Title: Kinesin family member 4A (KIF4A) in Sus scrofa

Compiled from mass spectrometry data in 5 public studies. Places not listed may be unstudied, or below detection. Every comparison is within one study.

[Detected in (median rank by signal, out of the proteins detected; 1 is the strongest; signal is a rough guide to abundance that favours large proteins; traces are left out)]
  granulosa cells: no. 1200 of 4300 (1 study)
  anterior pituitary cells: no. 2600 of 6400 (1 study)
  cecum: no. 2300 of 3500 (1 study)
  pancreas: no. 3500 of 6000 (1 study)
  pancreatic ductal organoids: no. 4800 of 8300 (1 study)